TGGT1_223590 proteasome subunit in Toxoplasma gondii

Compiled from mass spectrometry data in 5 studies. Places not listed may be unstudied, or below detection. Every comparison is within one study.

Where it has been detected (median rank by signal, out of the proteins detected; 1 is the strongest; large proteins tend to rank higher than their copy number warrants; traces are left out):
- tachyzoites	#560 of 4400 (3 studies, 450 to 670)
- cultured cells	#570 of 2600 (1 study)

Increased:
- Toxoplasma gondii infection vs uninfected [cultured human cells]: quantified only in infected (n=6)